IMP4 – IMP U3 small nucleolar ribonucleoprotein 4 in Sus scrofa

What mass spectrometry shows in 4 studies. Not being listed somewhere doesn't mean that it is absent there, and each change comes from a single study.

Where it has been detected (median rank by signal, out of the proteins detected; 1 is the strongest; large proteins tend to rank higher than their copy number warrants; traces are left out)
- pancreas: #640 of 6900 (1 study)
- pancreatic ductal organoids: #3200 of 8300 (1 study)
- anterior pituitary cells: #3900 of 6400 (1 study)
- liver: #3800 of 5600 (1 study)